Title: Terminal uridylyltransferase Tailor (Tailor), Drosophila melanogaster

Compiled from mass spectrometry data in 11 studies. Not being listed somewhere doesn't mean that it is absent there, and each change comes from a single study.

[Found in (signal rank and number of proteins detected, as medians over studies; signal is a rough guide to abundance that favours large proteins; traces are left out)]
testis  no. 1400 of 5700 (1 study)
preblastoderm embryo extract  no. 1100 of 2500 (1 study)
embryo  no. 970 of 1600 (1 study)
S2R+ cells  no. 1800 of 4200 (1 study)
head  no. 2900 of 5800 (2 studies, 2700 to 3000)
prepupa  no. 3500 of 6900 (1 study)

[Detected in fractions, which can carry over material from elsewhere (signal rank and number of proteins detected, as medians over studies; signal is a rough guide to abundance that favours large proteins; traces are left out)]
S2 cells, lipid droplets  no. 670 of 4100 (1 study)
embryo, nucleus  no. 730 of 3600 (1 study)

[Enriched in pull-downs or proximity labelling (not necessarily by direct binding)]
anti-GFP pull-downs from ovaries of transgenic Drosophila melanogaster flies; Vasa-GFP pull-down vs GFP alone: quantified only in Vasa (n=3)
anti-dCoREST pull-downs from nuclear extracts of Drosophila melanogaster S2 cells; anti-dCoREST pull-down vs IgG control: 48-fold (n=4)